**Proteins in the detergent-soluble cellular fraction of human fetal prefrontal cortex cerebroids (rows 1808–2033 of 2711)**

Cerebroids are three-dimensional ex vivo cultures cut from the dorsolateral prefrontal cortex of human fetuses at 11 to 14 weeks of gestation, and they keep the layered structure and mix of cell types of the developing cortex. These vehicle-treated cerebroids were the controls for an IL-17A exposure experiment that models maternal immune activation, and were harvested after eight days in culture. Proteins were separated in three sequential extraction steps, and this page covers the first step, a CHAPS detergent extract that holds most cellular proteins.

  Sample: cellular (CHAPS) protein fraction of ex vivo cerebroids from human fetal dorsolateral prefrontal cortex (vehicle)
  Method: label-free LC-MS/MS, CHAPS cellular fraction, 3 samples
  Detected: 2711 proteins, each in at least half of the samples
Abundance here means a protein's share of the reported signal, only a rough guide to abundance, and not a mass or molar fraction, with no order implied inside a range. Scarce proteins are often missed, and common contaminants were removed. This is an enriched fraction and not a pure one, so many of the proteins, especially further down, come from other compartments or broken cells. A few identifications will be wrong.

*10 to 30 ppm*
  ABI1, Abl interactor 1 — usual location: cytoplasm and nucleus
  ADISSP, Adipose-secreted signaling protein — usual location: secreted
  AGK, Acylglycerol kinase, mitochondrial — usual location: mitochondrion
  AGL, Glycogen debranching enzyme — usual location: cytoplasm
  ALDH1L2, Mitochondrial 10-formyltetrahydrofolate dehydrogenase — usual location: mitochondrion
  AP1S1, AP complex subunit sigma
  APPL2, DCC-interacting protein 13-beta — usual location: early endosome membrane and nucleus
  ARF6, ADP-ribosylation factor 6 — usual location: cytoplasm and cytosol
  ARG1, Arginase-1 — usual location: cytoplasm and cytoplasmic granule
  ARL8B, ADP-ribosylation factor-like protein 8B — usual location: late endosome membrane and lysosome
  ATG3, Ubiquitin-like-conjugating enzyme ATG3 — usual location: cytoplasm
  ATP1A2, Sodium/potassium-transporting ATPase subunit alpha-2 — usual location: membrane and cell membrane
  BCAT1, Branched-chain-amino-acid aminotransferase, cytosolic — usual location: cytoplasm
  BCL11A, BCL11 transcription factor A — usual location: cytoplasm and nucleus
  BROX, BRO1 domain-containing protein BROX — usual location: nucleus
  CAMK2B, Calcium/calmodulin-dependent protein kinase type II subunit beta — usual location: cytoplasm and cytoskeleton
  CFAP20, Cilia- and flagella-associated protein 20 — usual location: nucleus and cytoplasm
  CREB1, Cyclic AMP-responsive element-binding protein 1 — usual location: nucleus
  CYTH2, Cytohesin-2
  DCAKD, Dephospho-CoA kinase domain-containing protein
  DFFA, DNA fragmentation factor subunit alpha — usual location: cytoplasm
  DIAPH1, Protein diaphanous homolog 1
  DNAJA2, DnaJ homolog subfamily A member 2 — usual location: membrane
  DNAJB6, DnaJ homolog subfamily B member 6
  DNAJC11, DnaJ homolog subfamily C member 11 — usual location: mitochondrion
  DNAJC5, DnaJ homolog subfamily C member 5 — usual location: cytoplasm and cytosol
  DPP6, A-type potassium channel modulatory protein DPP6 — usual location: cell membrane
  EFHD2, EF-hand domain-containing protein D2 — usual location: membrane raft
  EIF2B2, Translation initiation factor eIF2B subunit beta — usual location: cytoplasm and cytosol
  EIF3K, Eukaryotic translation initiation factor 3 subunit K — usual location: nucleus and cytoplasm
  EPB41, Protein 4.1 — usual location: cytoplasm and cytoskeleton
  EPHX1, Epoxide hydrolase 1 — usual location: microsome membrane and endoplasmic reticulum
  FADS2, Acyl-CoA 6-desaturase — usual location: endoplasmic reticulum
  FAHD1, Oxaloacetate tautomerase FAHD1, mitochondrial — usual location: mitochondrion and cytoplasm
  FARP1, FERM, ARHGEF and pleckstrin domain-containing protein 1 — usual location: cell membrane and synapse
  FIS1, Mitochondrial fission 1 protein — usual location: mitochondrion and peroxisome
  GAA, Lysosomal alpha-glucosidase — usual location: lysosome
  GBF1, Golgi-specific brefeldin A-resistance guanine nucleotide exchange factor 1 — usual location: Golgi and endoplasmic reticulum
  GNAZ, Guanine nucleotide-binding protein G(z) subunit alpha — usual location: membrane
  HMG20A, High mobility group protein 20A — usual location: nucleus
  HMOX2, Heme oxygenase 2
  IGSF8, Immunoglobulin superfamily member 8 — usual location: cell membrane
  ILKAP, Integrin-linked kinase-associated serine/threonine phosphatase 2C — usual location: cytoplasm
  INPP4A, Inositol polyphosphate-4-phosphatase type I A — usual location: early endosome membrane and recycling endosome membrane
  KIF3A, Kinesin-like protein
  KPNA2, Importin subunit alpha-1 — usual location: cytoplasm and nucleus
  LMAN1, Protein ERGIC-53 — usual location: endoplasmic reticulum and Golgi
  LRPAP1, Alpha-2-macroglobulin receptor-associated protein — usual location: rough endoplasmic reticulum lumen and endoplasmic reticulum
  MAP7D1, MAP7 domain-containing protein 1 — usual location: cytoplasm and cytoskeleton
  MARK3, Non-specific serine/threonine protein kinase
  MOGS, Mannosyl-oligosaccharide glucosidase — usual location: endoplasmic reticulum
  MTMR1, Myotubularin-related protein 1
  MTOR, Serine/threonine-protein kinase mTOR — usual location: lysosome and endoplasmic reticulum
  NBAS, NBAS subunit of NRZ tethering complex — usual location: cytoplasm and endoplasmic reticulum
  NEDD8, Ubiquitin-like protein NEDD8 — usual location: nucleus
  NFYC, Nuclear transcription factor Y subunit gamma — usual location: nucleus
  NLN, Neurolysin, mitochondrial — usual location: mitochondrion and cytoplasm
  NPTN, Neuroplastin — usual location: cell membrane and postsynaptic density
  NUBP2, Cytosolic Fe-S cluster assembly factor NUBP2 — usual location: nucleus and cytoplasm
  NUDCD1, NudC domain-containing protein 1 — usual location: cytoplasm and nucleus
  NUDCD2, NudC domain-containing protein 2 — usual location: chromosome and centromere
  NUP160, Nuclear pore complex protein Nup160 — usual location: nucleus and nuclear pore complex
  NUP214, Nuclear pore complex protein Nup214 — usual location: nucleus and nuclear pore complex
  NUP88, Nuclear pore complex protein Nup88 — usual location: nucleus and nuclear pore complex
  PAIP1, Polyadenylate-binding protein-interacting protein 1 — usual location: cytoplasm
  PANX1, Pannexin-1 — usual location: cell membrane and endoplasmic reticulum
  PDCD10, Programmed cell death protein 10 — usual location: cytoplasm and Golgi
  PELP1, Proline-, glutamic acid- and leucine-rich protein 1
  PIP4K2A, Phosphatidylinositol 5-phosphate 4-kinase type-2 alpha — usual location: cell membrane and nucleus
  PLCD1, 1-phosphatidylinositol 4,5-bisphosphate phosphodiesterase delta-1
  PON2, Paraoxonase 2, isoform CRA_a
  PPP4C, Serine/threonine-protein phosphatase 4 catalytic subunit — usual location: cytoplasm and nucleus
  PREPL, Prolyl endopeptidase-like — usual location: cytoplasm and cytosol
  PREX1, Phosphatidylinositol 3,4,5-trisphosphate-dependent Rac exchanger 1 protein — usual location: cytoplasm and cytosol
  PRKAR1A, cAMP-dependent protein kinase type I-alpha regulatory subunit — usual location: cell membrane
  PTGES3L-AARSD1, PTGES3L-AARSD1 readthrough
  PYM1, Partner of Y14 and mago — usual location: cytoplasm and nucleus
  RAB3GAP2, Rab3 GTPase-activating protein non-catalytic subunit — usual location: cytoplasm and endoplasmic reticulum
  RBFOX1, RNA binding protein fox-1 homolog
  RBM10, RNA-binding protein 10 — usual location: nucleus
  RBM12B, RNA-binding protein 12B
  REEP5, Receptor expression-enhancing protein 5 — usual location: endoplasmic reticulum and sarcoplasmic reticulum membrane
  RETREG2, Reticulophagy regulator 2 — usual location: endoplasmic reticulum
  RP2, Protein XRP2 — usual location: cell membrane and cell projection
  RPL28, Large ribosomal subunit protein eL28 — usual location: cytoplasm
  RPS21, Small ribosomal subunit protein eS21 — usual location: cytoplasm and cytosol
  RTL8C, Retrotransposon Gag-like protein 8C
  SDHB, Succinate dehydrogenase [ubiquinone] iron-sulfur subunit, mitochondrial — usual location: mitochondrion
  SEC61A1, Protein transport protein Sec61 subunit alpha isoform 1
  SEL1L, Protein sel-1 homolog 1 — usual location: endoplasmic reticulum
  SF3B4, Splicing factor 3B subunit 4 — usual location: nucleus
  SH3PXD2B, SH3 and PX domain-containing protein 2B — usual location: cytoplasm and cell projection
  SKIC8, Superkiller complex protein 8 — usual location: nucleus and cytoplasm
  SMARCB1, SWI/SNF-related matrix-associated actin-dependent regulator of chromatin subfamily B member 1 — usual location: nucleus
  SMC4, Structural maintenance of chromosomes protein 4 — usual location: nucleus and cytoplasm
  SNRNP40, U5 small nuclear ribonucleoprotein 40 kDa protein — usual location: nucleus
  SNX1, Sorting nexin-1 — usual location: endosome membrane and Golgi
  SOD2, Superoxide dismutase [Mn], mitochondrial — usual location: mitochondrion
  SPCS1, Signal peptidase complex subunit 1 — usual location: endoplasmic reticulum
  SPCS3, Signal peptidase complex subunit 3 — usual location: endoplasmic reticulum
  SPIN1, Spindlin-1 — usual location: nucleus and nucleolus
  SPIRE1, Protein spire homolog 1 — usual location: cytoplasm and cytoskeleton
  SRP54, Signal recognition particle subunit SRP54 — usual location: nucleus and cytoplasm
  SSR1, Translocon-associated protein subunit alpha
  SUMF2, Sulfatase-modifying factor 2
  TCOF1, Treacle protein
  TERF2, Telomeric repeat-binding factor 2 — usual location: nucleus and chromosome
  TFRC, Transferrin receptor protein 1 — usual location: cell membrane and melanosome
  TIMM50, Mitochondrial import inner membrane translocase subunit TIM50 — usual location: mitochondrion and nucleus
  TMCO1, Calcium load-activated calcium channel — usual location: endoplasmic reticulum and Golgi
  TMED2, Transmembrane emp24 domain-containing protein 2 — usual location: cytoplasmic vesicle membrane and cytoplasmic vesicle
  TMEM132A, Transmembrane protein 132A — usual location: Golgi and endoplasmic reticulum
  TMX4, Thioredoxin-related transmembrane protein 4 — usual location: nucleus and endoplasmic reticulum
  TNKS1BP1, 182 kDa tankyrase-1-binding protein — usual location: nucleus and cytoplasm
  TRNT1, CCA tRNA nucleotidyltransferase 1, mitochondrial — usual location: mitochondrion and cytoplasm
  TTYH3, Protein tweety homolog 3 — usual location: cell membrane
  UBA5, Ubiquitin-like modifier-activating enzyme 5 — usual location: cytoplasm and nucleus
  UBE3A, Ubiquitin-protein ligase E3A — usual location: cytoplasm and nucleus
  UBXN6, UBX domain-containing protein 6 — usual location: cytoplasm and cytosol
  UMPS, Uridine 5'-monophosphate synthase
  WASF3, Actin-binding protein WASF3 — usual location: cytoplasm and cytoskeleton
  WIZ, Protein Wiz
  WNK2, Serine/threonine-protein kinase WNK2 — usual location: cytoplasm and cell membrane
  ZBTB18, Zinc finger and BTB domain-containing protein 18 — usual location: nucleus
  ZNF22, Zinc finger protein 22 — usual location: nucleus
  ZYX, Zyxin — usual location: cytoplasm and cytoskeleton

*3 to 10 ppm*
  ABCD3, ATP-binding cassette sub-family D member 3 — usual location: peroxisome
  ACOX1, Peroxisomal acyl-coenzyme A oxidase 1 — usual location: peroxisome
  ADD3, Gamma-adducin — usual location: cytoplasm and cytoskeleton
  ALDH16A1, Aldehyde dehydrogenase family 16 member A1
  ASAH1, Acid ceramidase — usual location: lysosome and secreted
  C16orf62, UPF0505 protein C16orf62
  CAMK4, Calcium/calmodulin-dependent protein kinase type IV — usual location: cytoplasm and nucleus
  CAMSAP2, Calmodulin-regulated spectrin-associated protein 2 — usual location: cytoplasm and cytoskeleton
  CASTOR2, Cytosolic arginine sensor for mTORC1 subunit 2 — usual location: cytoplasm and cytosol
  CCDC50, Coiled-coil domain-containing protein 50 — usual location: cytoplasm
  CD2BP2, CD2 antigen cytoplasmic tail-binding protein 2 — usual location: cytoplasm and nucleus
  CELSR2, Cadherin EGF LAG seven-pass G-type receptor 2 — usual location: cell membrane
  COX7A2, Cytochrome c oxidase subunit 7A2, mitochondrial
  CRACD, Capping protein-inhibiting regulator of actin dynamics — usual location: cytoplasm and cytosol
  CUL5, Cullin-5 — usual location: nucleus
  CYFIP1, Cytoplasmic FMR1-interacting protein 1 — usual location: cytoplasm and perinuclear region
  DDX39A, ATP-dependent RNA helicase DDX39A — usual location: nucleus and cytoplasm
  DIS3L2, DIS3-like exonuclease 2 — usual location: cytoplasm and p-body
  ELMOD2, ELMO domain-containing protein 2
  EMC1, ER membrane protein complex subunit 1 — usual location: endoplasmic reticulum
  EPB41L5, Band 4.1-like protein 5 — usual location: cytoplasm and cell junction
  EXOC5, Exocyst complex component 5
  FAF2, FAS-associated factor 2 — usual location: cytoplasm and lipid droplet
  FDXR, NADPH:adrenodoxin oxidoreductase, mitochondrial
  FKBP8, Peptidyl-prolyl cis-trans isomerase FKBP8 — usual location: mitochondrion
  FUBP3, Far upstream element-binding protein 3 — usual location: nucleus
  GSDME, Gasdermin-E — usual location: cell membrane and cytoplasm
  GSK3A, Glycogen synthase kinase-3 alpha
  HAT1, Histone acetyltransferase type B catalytic subunit — usual location: nucleus and mitochondrion
  HMGN1, Non-histone chromosomal protein HMG-14
  HYPK, Huntingtin-interacting protein K — usual location: nucleus and cytoplasm
  IDH3A, Isocitrate dehydrogenase [NAD] subunit alpha, mitochondrial — usual location: mitochondrion
  ITSN1, Intersectin-1 — usual location: endomembrane system and synapse
  LCMT1, Leucine carboxyl methyltransferase 1
  LGALS3, Galectin-3 — usual location: cytoplasm and nucleus
  LIG3, DNA ligase 3 — usual location: mitochondrion and nucleus
  LUC7L, Putative RNA-binding protein Luc7-like 1
  LUC7L3, Cisplatin resistance-associated overexpressed protein, isoform CRA_b
  MARCHF5, E3 ubiquitin-protein ligase MARCHF5 — usual location: mitochondrion and endoplasmic reticulum
  MMS19, MMS19 nucleotide excision repair protein homolog — usual location: nucleus and cytoplasm
  NCALD, Neurocalcin-delta
  NCLN, BOS complex subunit NCLN — usual location: endoplasmic reticulum
  NDUFA5, NADH dehydrogenase [ubiquinone] 1 alpha subcomplex subunit 5 — usual location: mitochondrion
  NDUFB5, NADH dehydrogenase [ubiquinone] 1 beta subcomplex subunit 5, mitochondrial
  NDUFS5, NADH dehydrogenase [ubiquinone] iron-sulfur protein 5 — usual location: mitochondrion
  NRAS, GTPase NRas — usual location: cell membrane and Golgi
  NTPCR, Cancer-related nucleoside-triphosphatase
  NUMBL, Numb-like protein — usual location: cytoplasm
  PDE1A, Dual specificity calcium/calmodulin-dependent 3',5'-cyclic nucleotide phosphodiesterase 1A
  PHF20L1, PHD finger protein 20-like protein 1
  PHF6, PHD finger protein 6
  PHYHIPL, Phytanoyl-CoA hydroxylase-interacting protein-like
  PMPCA, Mitochondrial-processing peptidase subunit alpha — usual location: mitochondrion
  POLDIP3, Polymerase delta-interacting protein 3
  PPM1B, Protein phosphatase 1B — usual location: cytoplasm and cytosol
  PPM1F, Protein phosphatase 1F
  PRR36, Proline-rich protein 36
  PRRC1, Protein PRRC1 — usual location: Golgi and cytoplasm
  PRUNE1, Exopolyphosphatase PRUNE1 — usual location: cytoplasm and nucleus
  PTGR1, Prostaglandin reductase 1 — usual location: cytoplasm
  PTN, Pleiotrophin — usual location: secreted
  RAB23, Ras-related protein Rab-23 — usual location: cell membrane and cytoplasm
  RAE1, mRNA export factor RAE1 — usual location: cytoplasm and nucleus
  RAPH1, Ras association (RalGDS/AF-6) and pleckstrin homology domains 1, isoform CRA_b
  RELCH, RAB11-binding protein RELCH — usual location: recycling endosome and Golgi
  ROCK2, Rho-associated protein kinase 2 — usual location: cytoplasm and cell membrane
  SAP30BP, SAP30-binding protein
  SART1, U4/U6.U5 tri-snRNP-associated protein 1 — usual location: nucleus
  SCRN3, Secernin-3
  SEC11A, Signal peptidase complex catalytic subunit SEC11A — usual location: endoplasmic reticulum
  SLC25A13, Electrogenic aspartate/glutamate antiporter SLC25A13, mitochondrial — usual location: mitochondrion
  SLC25A22, Mitochondrial glutamate carrier 1 — usual location: mitochondrion
  SMARCA1, Probable global transcription activator SNF2L1
  SMARCD1, SWI/SNF-related matrix-associated actin-dependent regulator of chromatin subfamily D member 1 — usual location: nucleus
  SNAPIN, SNARE-associated protein Snapin — usual location: membrane and cytoplasm
  SNW1, SNW domain-containing protein 1 — usual location: nucleus
  SRCIN1, SRC kinase-signaling inhibitor 1
  STRBP, Spermatid perinuclear RNA-binding protein — usual location: cytoplasm
  STRN3, Striatin-3 — usual location: cytoplasm and membrane
  TBC1D15, TBC1 domain family member 15 — usual location: cytoplasm
  TBC1D17, TBC1 domain family member 17 — usual location: cytoplasmic vesicle and autophagosome
  TCEAL3, Transcription elongation factor A protein-like 3 — usual location: nucleus
  TJP1, Tight junction protein 1 (Zona occludens 1), isoform CRA_a
  TKFC, Triokinase/FMN cyclase
  TMEM11, Transmembrane protein 11, mitochondrial — usual location: mitochondrion
  TMEM97, Sigma intracellular receptor 2 — usual location: rough endoplasmic reticulum membrane and nucleus
  TOMM20, Mitochondrial import receptor subunit TOM20 homolog — usual location: mitochondrion
  TOP2A, DNA topoisomerase 2-alpha — usual location: cytoplasm and nucleus
  TP53I3, Quinone oxidoreductase PIG3
  TRIM36, E3 ubiquitin-protein ligase TRIM36 — usual location: cytoplasm and cytoplasmic vesicle
  TUSC3, Dolichyl-diphosphooligosaccharide--protein glycosyltransferase subunit TUSC3 — usual location: endoplasmic reticulum
  TXNDC9, Thioredoxin domain-containing protein 9 — usual location: cytoplasm and nucleus
  UQCR10, Cytochrome b-c1 complex subunit 9 — usual location: mitochondrion
  UQCRH, Cytochrome b-c1 complex subunit 6, mitochondrial — usual location: mitochondrion
  UROD, Uroporphyrinogen decarboxylase — usual location: cytoplasm and cytosol
  VPS16, Vacuolar protein sorting-associated protein 16 homolog — usual location: late endosome membrane and lysosome
  XPR1, Solute carrier family 53 member 1 — usual location: cell membrane
  ZCCHC3, Zinc finger CCHC domain-containing protein 3 — usual location: cytoplasm
  ZEB2, Zinc finger E-box-binding homeobox 2
  ZW10, Centromere/kinetochore protein zw10 homolog — usual location: cytoplasm and endoplasmic reticulum